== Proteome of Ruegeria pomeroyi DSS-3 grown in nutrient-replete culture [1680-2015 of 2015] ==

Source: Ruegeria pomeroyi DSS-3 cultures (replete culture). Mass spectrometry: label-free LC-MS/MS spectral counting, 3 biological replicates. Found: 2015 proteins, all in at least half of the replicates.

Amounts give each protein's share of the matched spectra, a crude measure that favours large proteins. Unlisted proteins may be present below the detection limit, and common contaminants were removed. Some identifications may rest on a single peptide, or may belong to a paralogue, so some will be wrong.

hypothetical protein SPO1627 (AAV94914.1): 120 ppm; DUF6324 family protein (WP_044028177.1): 120 ppm; hypothetical protein SPO2197 (AAV95463.1): 120 ppm; type 1 glutamine amidotransferase (WP_011047040.1): 120 ppm; precorrin-3B C(17)-methyltransferase (WP_011048567.1): 120 ppm; Putative pterin-4-alpha-carbinolamine dehydratase (SPO3733): 120 ppm; enoyl-CoA hydratase/isomerase family protein (AAV96261.1): 120 ppm; amidohydrolase domain protein (AAV94260.1): 120 ppm; oligopeptide/dipeptide ABC transporter, periplasmic substrate-binding protein (AAV94934.1): 120 ppm; SRPBCC domain-containing protein (WP_011049034.1): 120 ppm; efflux RND transporter permease subunit (WP_011046054.1): 120 ppm; Small ribosomal subunit protein bS21 (rpsU): 120 ppm; Ribonuclease H (rnhA): 120 ppm; alpha-D-ribose 1-methylphosphonate 5-triphosphate diphosphatase (WP_011046640.1): 120 ppm; arginine deiminase family protein (WP_011241848.1): 120 ppm; hypothetical protein SPO2421 (AAV95675.1): 120 ppm; peptidase, M48 family (AAV95767.1): 120 ppm; spermidine/putrescine ABC transporter, periplasmic substrate-binding protein (AAV95282.1): 110 ppm; phosphopentomutase (AAV96169.1): 110 ppm; hypothetical protein SPO1444 (AAV94731.1): 110 ppm; glutathione S-transferase (WP_030003165.1): 110 ppm; hydantoinase/oxoprolinase family protein (AAV96960.1): 110 ppm; P1 family peptidase (WP_011045900.1): 110 ppm; glutamine amidotransferases class-II domain protein (AAV95301.1): 110 ppm; TRAP transporter substrate-binding protein DctP (WP_011242059.1): 110 ppm; adenylate/guanylate cyclase (AAV94206.1): 110 ppm; 4-diphosphocytidyl-2-C-methyl-D-erythritol kinase (ispE): 110 ppm; transcriptional regulator, GntR family (AAV94067.1): 110 ppm.
hypothetical protein SPO0348 (AAV93666.1): 110 ppm; TIGR03084 family metal-binding protein (WP_011046337.1): 110 ppm; transcriptional regulator, LacI family (plasmid) (AAV97376.1): 110 ppm; Holliday junction branch migration complex subunit RuvA (ruvA): 110 ppm; NADH-quinone oxidoreductase subunit H (nuoH): 110 ppm; unnamed protein product (CBF86485.1): 110 ppm; HTH-type transcriptional regulator BetI (AAV94382.1): 110 ppm; dipeptide ABC transporter ATP-binding protein (WP_011045871.1): 110 ppm; tRNA pseudouridine synthase B (truB): 110 ppm; unnamed protein product (CAY07143.1): 110 ppm; RNA methyltransferase (WP_011047781.1): 110 ppm; glutathione S-transferase family protein (WP_011048602.1): 110 ppm; P1 family peptidase (WP_011048825.1): 110 ppm; response regulator transcription factor (WP_011048085.1): 110 ppm; FAD-dependent oxidoreductase (plasmid) (AAV97203.1): 110 ppm; ErfK/YbiS/YcfS/YnhG family protein (AAV95471.1): 110 ppm; hypothetical protein (WP_011048478.1): 110 ppm; hypothetical protein SPO2519 (AAV95769.1): 110 ppm; VWA domain-containing protein (WP_011048346.1): 110 ppm; trkA domain protein (AAV96193.1): 110 ppm; DUF4147 domain-containing protein (WP_011048689.1): 110 ppm; hypothetical protein SPO1671 (AAV94956.1): 110 ppm; TRAP dicarboxylate transporter, DctP subunit (AAV94043.1): 110 ppm; hypothetical protein SPO0982 (AAV94286.1): 110 ppm; transcriptional regulator, AraC family (AAV96839.1): 110 ppm; class II aldolase/adducin N-terminal domain protein (AAV96970.1): 110 ppm; BCCT family transporter (WP_011048876.1): 110 ppm; hypothetical protein (WP_011049306.1): 110 ppm.
hypothetical protein SPO0315 (AAV93633.1): 110 ppm; GumN family protein (AAV96381.1): 110 ppm; branched-chain amino acid ABC transporter, ATP-binding protein (AAV96927.1): 110 ppm; DNA-binding protein, putative (AAV96540.1): 110 ppm; SDR family oxidoreductase (WP_011048122.1): 110 ppm; B12 reduction/reactivation MetH protein (AAV95430.1): 110 ppm; methyltransferase, putative (AAV96878.1): 110 ppm; carbohydrate kinase, pfkB family (AAV97134.1): 110 ppm; ABC transporter substrate-binding protein (WP_011046769.1): 110 ppm; Asp/Glu/Hydantoin racemase family protein (AAV95704.1): 110 ppm; Large ribosomal subunit protein bL35 (rpmI): 110 ppm; endoribonuclease L-PSP family protein (AAV96190.1): 110 ppm; RidA family protein (WP_011047730.1): 110 ppm; cytochrome c biogenesis family protein (AAV95160.1): 110 ppm; polyamine ABC transporter, permease protein (AAV96701.1): 110 ppm; endoribonuclease L-PSP family protein (AAV96902.1): 110 ppm; MaoC domain protein (AAV94119.1): 110 ppm; acyl-CoA thioesterase (WP_011047194.1): 110 ppm; Manganese uptake regulator (AAV95731.1): 110 ppm; FAD-dependent oxidoreductase (WP_011046320.1): 110 ppm; 8-oxo-dGTP diphosphatase MutT (WP_011045833.1): 110 ppm; DUF1989 domain-containing protein (WP_011046126.1): 110 ppm; FAD-binding oxidoreductase (WP_011047042.1): 110 ppm; hydrolase, NUDIX family (AAV96766.1): 110 ppm; chain length determinant protein, putative (AAV94145.1): 110 ppm; Pyrroloquinoline-quinone synthase (pqqC): 110 ppm; hypothetical protein SPO0769 (AAV94074.1): 110 ppm; PAS-domain containing protein (WP_011049539.1): 110 ppm.
DNA-binding response regulator (plasmid) (AAV97489.1): 110 ppm; hypothetical protein SPO0951 (AAV94256.1): 110 ppm; beta-lactamase (AAV95236.1): 110 ppm; glycine betaine/proline ABC transporter, periplasmic substrate-binding protein (plasmid) (AAV97365.1): 110 ppm; helix-turn-helix domain-containing protein (WP_011048658.1): 110 ppm; hypothetical protein SPOA0272a (plasmid) (AHC32568.1): 110 ppm; HD domain protein (AAV93586.1): 110 ppm; type II secretion system protein GspF (AAV96326.1): 110 ppm; glycosyl transferase, WecB/TagA/CpsF family (AAV94156.1): 110 ppm; hypothetical protein SPO2691 (AAV95936.1): 110 ppm; hypothetical protein SPO2184 (AAV95450.1): 110 ppm; ABC transporter, ATP-binding protein (AAV95064.1): 110 ppm; extradiol ring-cleavage dioxygenase family protein (AAV96909.1): 110 ppm; oligopeptide ABC transporter, ATP-binding protein (AAV94009.1): 110 ppm; hypothetical protein SPO3607 (AAV96831.2): 110 ppm; 16S rRNA (cytidine(1402)-2'-O)-methyltransferase (WP_011046160.1): 110 ppm; acetamidase/formamidase family protein (AAV95113.1): 110 ppm; Large-conductance mechanosensitive channel (mscL): 110 ppm; LLM class flavin-dependent oxidoreductase (WP_011048409.1): 110 ppm; exodeoxyribonuclease VII small subunit (WP_044027791.1): 110 ppm; TetR/AcrR family transcriptional regulator (WP_011049089.1): 110 ppm; hypothetical protein (WP_011046813.1): 110 ppm; maoC family protein/phosphate acetyl/butaryl transferase (AAV93445.1): 110 ppm; xanthine dehydrogenase small subunit (WP_011046405.1): 110 ppm; cobyric acid synthase CobQ (AAV94535.1): 110 ppm; acyl-CoA dehydrogenase family protein (plasmid) (AAV97535.1): 110 ppm; ATP-binding cassette domain-containing protein (WP_011046452.1): 110 ppm; Histidine ammonia-lyase (hutH): 110 ppm.
epsK domain protein (AAV96546.1): 110 ppm; alpha/beta fold hydrolase (WP_011049376.1): 110 ppm; oligopeptide/dipeptide ABC transporter, ATP-binding protein (AAV96998.1): 110 ppm; site-2 protease family protein (WP_011047373.1): 110 ppm; hypothetical protein SPO1220 (AAV94515.1): 110 ppm; 3-dehydroquinate dehydratase (aroQ): 110 ppm; haloacid dehalogenase, type II, putative (AAV95727.1): 110 ppm; hemolysin (plasmid) (AAV97150.1): 89 ppm; amidohydrolase (WP_011047827.1): 89 ppm; transcriptional regulator, DeoR family (AAV94013.1): 89 ppm; putative protein TIGR00275 (AAV94484.1): 89 ppm; hypothetical protein (WP_011048470.1): 89 ppm; ribose 5-phosphate isomerase B (WP_011048870.1): 89 ppm; mercuric reductase, putative (AAV93857.1): 89 ppm; DUF374 domain-containing protein (WP_011046479.1): 89 ppm; acetyltransferase, GNAT family (AAV95047.1): 89 ppm; zinc metallopeptidase, putative (AAV96771.1): 89 ppm; molybdopterin-guanine dinucleotide biosynthesis protein B (WP_011046069.1): 89 ppm; trypsin-like peptidase domain-containing protein (WP_044029530.1): 89 ppm; ABC transporter, ATP-binding protein (AAV94782.1): 89 ppm; D-alanyl-D-alanine carboxypeptidase/D-alanyl-D-alanine-endopeptidase (AAV93769.1): 89 ppm; hypothetical protein SPO2227 (AAV95493.1): 89 ppm; ATPase, AFG1 family (AAV97033.1): 89 ppm; FAD-binding oxidoreductase (WP_011046189.1): 89 ppm; fumarylacetoacetate hydrolase family protein (WP_011048128.1): 89 ppm; FtsX-like permease family protein (WP_011046194.1): 89 ppm; ATP-binding cassette domain-containing protein (WP_044027943.1): 89 ppm; MaoC domain protein (AAV96387.1): 89 ppm.
hypothetical protein SPO0899 (AAV94204.1): 89 ppm; AMP-binding enzyme (AAV95126.1): 89 ppm; molybdopterin-binding protein (WP_011048341.1): 89 ppm; Taurine import ATP-binding protein TauB (tauB): 89 ppm; cytochrome P450 family protein (AAV93551.1): 89 ppm; PKD domain protein (AAV93886.1): 89 ppm; DNA-binding response regulator, LuxR family (AAV95823.1): 89 ppm; SsrA-binding protein (smpB): 89 ppm; transcriptional regulator, MarR family (AAV94672.1): 89 ppm; TetR/AcrR family transcriptional regulator (WP_011242200.1): 89 ppm; phosphodiesterase (WP_011046919.1): 89 ppm; hypothetical protein SPO0881 (AAV94186.1): 89 ppm; glutamate-1-semialdehyde 2,1-aminomutase (AAV94884.1): 89 ppm; adenosine deaminase (WP_011048627.1): 89 ppm; YjeF family protein (AAV95556.1): 89 ppm; (2R)-3-sulfolactate dehydrogenase (AAV96422.1): 89 ppm; Cobalamin biosynthesis protein CobD (cobD): 89 ppm; DNA-3-methyladenine glycosylase I (WP_011046876.1): 89 ppm; hypothetical protein (WP_044029224.1): 89 ppm; transcriptional regulator, LysR family (AAV96202.1): 89 ppm; universal stress protein (WP_011046224.1): 89 ppm; hypothetical protein SPO2229 (AAV95495.1): 89 ppm; MoxR family ATPase (WP_011048348.1): 89 ppm; hypothetical protein SPO1739 (AAV95019.1): 89 ppm; peptide deformylase (AAV96453.1): 89 ppm; HAD-superfamily hydrolase, subfamily IB (plasmid) (AAV97471.1): 89 ppm; UPF0301 protein SPO0296 (SPO0296): 89 ppm; putative protein TIGR01620 (AAV96375.1): 89 ppm.
D-2-hydroxyacid dehydrogenase (WP_011047435.1): 89 ppm; Nucleotide-binding protein SPO0713 (SPO0713): 89 ppm; putative protein TIGR00051 (AAV96348.1): 89 ppm; Probable nicotinate-nucleotide adenylyltransferase (nadD): 89 ppm; hypothetical protein SPO0549 (AAV93865.1): 89 ppm; SH3 domain-containing protein (WP_011045813.1): 89 ppm; FHA domain-containing protein (WP_011046810.1): 89 ppm; UvrABC system protein C (uvrC): 89 ppm; nitroreductase (WP_030003248.1): 89 ppm; 7-cyano-7-deazaguanine synthase (queC): 89 ppm; sensor histidine kinase (WP_011045957.1): 89 ppm; phosphoglycerate mutase family protein (AAV95246.1): 89 ppm; LAO/AO transport system ATPase (AAV94277.1): 89 ppm; DNA-binding response regulator, LysR family (AAV96273.1): 89 ppm; murein transglycosylase A (WP_011049556.1): 89 ppm; ectoine hydrolase (AAV94440.1): 89 ppm; trimethylamine methyltransferase family protein (WP_011047858.1): 71 ppm; tRNA(Ile)-lysidine synthase (tilS): 71 ppm; molecular chaperone DjiA (WP_011046855.1): 71 ppm; MFS transporter (WP_011045894.1): 71 ppm; TIGR02281 family clan AA aspartic protease (WP_011048158.1): 71 ppm; 4-coumarate:CoA ligase (AAV94106.1): 71 ppm; DNA-binding protein, putative (AAV94390.1): 71 ppm; 5-carboxymethyl-2-hydroxymuconate semialdehyde dehydrogenase (WP_011241811.1): 71 ppm; ATP-binding protein (WP_011048077.1): 71 ppm; NADH dehydrogenase I, L subunit (AAV96006.1): 71 ppm; AMP-binding protein (WP_044028087.1): 71 ppm; thioesterase family protein (AAV94973.1): 71 ppm.
heme ABC transporter permease CcmC (WP_011048032.1): 71 ppm; N-formylglutamate amidohydrolase (WP_011049281.1): 71 ppm; hydroxyisourate hydrolase (WP_011046620.1): 71 ppm; RDD family protein (AAV95816.1): 71 ppm; pyridoxamine 5'-phosphate oxidase family protein (AAV96821.1): 71 ppm; membrane dipeptidase (WP_011047050.1): 71 ppm; hypothetical protein (WP_011048070.1): 71 ppm; hypothetical protein (WP_144083962.1): 71 ppm; arsenate reductase (WP_011047017.1): 71 ppm; agmatinase (WP_011046355.1): 71 ppm; NAD-dependent epimerase/dehydratase family protein (WP_011046601.1): 71 ppm; hypothetical protein SPO1977 (AAV95253.1): 71 ppm; glyoxylate degradation regulator (plasmid) (AAV97279.1): 71 ppm; SIS domain protein (AAV95122.1): 71 ppm; SDR family oxidoreductase (WP_044028399.1): 71 ppm; oxidoreductase, short chain dehydrogenase/reductase family (AAV94734.1): 71 ppm; oxidoreductase, FAD-binding protein (AAV93942.1): 71 ppm; ligase-associated DNA damage response DEXH box helicase (WP_011048791.1): 71 ppm; allantoinase PuuE (WP_011046621.1): 71 ppm; NADH-quinone oxidoreductase subunit J (WP_011048466.1): 71 ppm; VWA domain-containing protein (WP_011048222.1): 71 ppm; hypothetical protein SPO0456 (AAV93774.2): 71 ppm; hypothetical protein SPO1435 (AAV94722.1): 71 ppm; acetyltransferase, GNAT family (AAV96483.1): 71 ppm; hypothetical protein SPO1629 (AAV94916.1): 71 ppm; transcriptional regulator, LysR family (AAV94828.1): 71 ppm; mechanosensitive ion channel family protein (AAV96663.1): 71 ppm; YbaK/prolyl-tRNA synthetase domain protein (AAV96477.1): 71 ppm.
cobalamin biosynthetic protein CobC (AAV96459.1): 71 ppm; hypothetical protein SPO0907 (AAV94212.1): 71 ppm; MarR family transcriptional regulator (WP_011047190.1): 71 ppm; tRNA dimethylallyltransferase (miaA): 71 ppm; sugar ABC transporter, ATP-binding protein (AAV93924.1): 71 ppm; methylated-DNA--[protein]-cysteine S-methyltransferase (WP_011048824.1): 71 ppm; methyltransferase, FkbM family (AAV96611.1): 71 ppm; HAD-superfamily hydrolase, subfamily IA, variant 1 family protein (AAV97036.1): 71 ppm; twin-arginine translocation protein, TatA/E family (AAV95928.1): 71 ppm; cell division protein FtsW (AAV94490.1): 71 ppm; Ribosomal RNA small subunit methyltransferase G (rsmG): 71 ppm; hypothetical protein SPO1808 (AAV95087.1): 71 ppm; DUF4142 domain-containing protein (WP_011046019.1): 71 ppm; N-methylglutamate synthase subunit C (AAV94861.1): 71 ppm; hypothetical protein SPO0138 (AAV93466.1): 71 ppm; GNAT family N-acetyltransferase (WP_011049410.1): 71 ppm; alpha/beta fold hydrolase (WP_011047850.1): 71 ppm; phenylacetate-CoA oxygenase/reductase subunit PaaK (WP_011046502.1): 71 ppm; unnamed protein product (CBV32963.1): 71 ppm; sensor histidine kinase (AAV94910.1): 71 ppm; DNA-binding/shikimate kinase domain protein (AAV96925.1): 71 ppm; transcriptional regulator, TetR family (AAV95008.1): 71 ppm; apolipoprotein N-acyltransferase (WP_011241795.1): 71 ppm; I78 family peptidase inhibitor (WP_044028866.1): 71 ppm; segregation and condensation protein A (AAV95751.1): 71 ppm; unnamed protein product (CBV08930.1): 71 ppm; hypothetical protein SPO2693 (AAV95938.1): 71 ppm; hypothetical protein SPO2075 (AAV95346.1): 71 ppm.
oxidoreductase, FAD-binding protein (AAV93882.1): 71 ppm; hypothetical protein SPOA0352 (plasmid) (AAV97484.1): 71 ppm; pilus assembly protein CpaF (AAV96325.1): 71 ppm; phosphatase, Ppx/GppA family (AAV95138.1): 71 ppm; hypothetical protein SPO1605 (AAV94892.1): 71 ppm; branched-chain amino acid ABC transporter, ATP-binding protein (AAV96517.1): 71 ppm; carboxymuconolactone decarboxylase family protein (WP_011242123.1): 71 ppm; 2OG-Fe(II) oxygenase family protein (WP_030003170.1): 71 ppm; GAF domain-containing protein (WP_011049088.1): 71 ppm; dihydrodipicolinate synthase family protein (plasmid) (AAV97378.1): 71 ppm; MbcA/ParS/Xre antitoxin family protein (WP_011241922.1): 71 ppm; hypothetical protein SPO2935 (AAV96176.1): 71 ppm; precorrin-6A synthase (AAV96115.1): 71 ppm; Heme A synthase (ctaA): 71 ppm; PqiC family protein (WP_011046991.1): 71 ppm; DctP family TRAP transporter solute-binding subunit (WP_011242028.1): 71 ppm; trimethylamine methyltransferase family protein (WP_011045936.1): 71 ppm; cytochrome P450 family protein (AAV95176.1): 71 ppm; fatty acid desaturase family protein (AAV96675.1): 71 ppm; hypothetical protein SPO0641 (AAV93948.1): 71 ppm; ribonuclease T2 (WP_011049247.1): 71 ppm; SDR family oxidoreductase (WP_011048136.1): 71 ppm; Trk system potassium uptake protein TrkH (AAV95353.1): 71 ppm; helicase, ATP-dependent, putative (AAV93691.1): 71 ppm; MarR family transcriptional regulator (WP_011046014.1): 71 ppm; hypothetical protein SPO1016 (AAV94320.1): 71 ppm; Ribosomal RNA large subunit methyltransferase E (rlmE): 71 ppm; hypothetical protein SPO2598 (AAV95846.1): 53 ppm.
no change (AAV95308.1): 53 ppm; N-formylglutamate amidohydrolase family protein (AAV95849.1): 53 ppm; tRNA pseudouridine synthase A (truA): 53 ppm; RtcB family protein (WP_011045929.1): 53 ppm; 23S rRNA (Uracil-5-)-methyltransferase rumA (AAV93360.1): 53 ppm; chaperonin csaA (AAV94217.1): 53 ppm; hypothetical protein SPO2900 (AAV96141.1): 53 ppm; thiosulfohydrolase SoxB (WP_011046745.1): 53 ppm; hypothetical protein SPO2647 (AAV95892.1): 53 ppm; NADPH:quinone reductase (WP_011046372.1): 53 ppm; membrane protein, putative (AAV94917.1): 53 ppm; oxidoreductase, short chain dehydrogenase/reductase family (AAV94732.1): 53 ppm; sulfatase-like hydrolase/transferase (WP_011046549.1): 53 ppm; ArsJ-associated glyceraldehyde-3-phosphate dehydrogenase (WP_011049549.1): 53 ppm; phenylacetic acid degradation protein PaaI (AAV94060.1): 53 ppm; 23S rRNA (adenine(2030)-N(6))-methyltransferase RlmJ (WP_011046182.1): 53 ppm; FAD-dependent oxidoreductase (WP_011047365.1): 53 ppm; Protein-methionine-sulfoxide reductase catalytic subunit MsrP (msrP): 53 ppm; sulfur oxidation Y protein (AAV94298.1): 53 ppm; cobalt-precorrin-6A reductase (WP_011048568.1): 53 ppm; amidase (WP_011048234.1): 53 ppm; enoyl-CoA hydratase/isomerase family protein (AAV95478.1): 53 ppm; sensor histidine kinase (AAV95822.1): 53 ppm; FMN-binding negative transcriptional regulator (WP_011046031.1): 53 ppm; cytochrome P450 family protein (AAV94909.1): 53 ppm; sarcosine oxidase, beta subunit family (AAV95024.1): 53 ppm; Protein translocase subunit SecA 2 (secA2): 53 ppm; penicillin-binding protein 1C (WP_084791029.1): 53 ppm.
arsenate reductase (plasmid) (AAV97213.1): 53 ppm; hypothetical protein SPO1735 (AAV95015.1): 53 ppm; selenide,water dikinase, putative (AAV96140.1): 53 ppm; phenylacetic acid degradation protein, putative (AAV94057.1): 53 ppm; transcriptional regulator, RpiR family (AAV95105.1): 53 ppm; 1-acyl-sn-glycerol-3-phosphate acyltransferase (WP_011047710.1): 53 ppm; hypothetical protein SPO1236 (AAV94530.1): 53 ppm; aminotransferase family protein (AAV94755.1): 53 ppm; aspartate aminotransferase family protein (WP_011047138.1): 53 ppm; voltage-gated chloride channel family protein (AAV94504.1): 53 ppm; Aspartate/glutamate leucyltransferase (bpt): 53 ppm; serine/threonine protein phosphatase (WP_011049041.1): 53 ppm; biotin--acetyl-CoA-carboxylase ligase (AAV96003.1): 53 ppm; hypothetical protein SPO0551 (AAV93867.1): 53 ppm; hypothetical protein SPO0036 (AAV93367.1): 53 ppm; oligopeptide/dipeptide ABC transporter, permease protein (AAV94942.1): 53 ppm; Putative pre-16S rRNA nuclease (SPO2350): 53 ppm; ABC transporter ATP-binding protein (WP_011049299.1): 53 ppm; hypothetical protein SPO0407 (AAV93725.1): 53 ppm; hypothetical protein SPO2073 (AAV95344.1): 53 ppm; aldehyde dehydrogenase family protein (plasmid) (AAV97377.1): 53 ppm; hypothetical protein SPO3452a (AHB86032.1): 53 ppm; ABC transporter permease subunit (WP_011046880.1): 53 ppm; hypothetical protein (WP_044028149.1): 53 ppm; 1,2-phenylacetyl-CoA epoxidase subunit A (WP_011046506.1): 53 ppm; DUF1489 domain-containing protein (WP_011048883.1): 53 ppm; acetyl-CoA carboxylase, biotin carboxylase, putative (AAV93894.1): 53 ppm; salicylyl-CoA 5-hydroxylase (plasmid) (AAV97579.1): 53 ppm.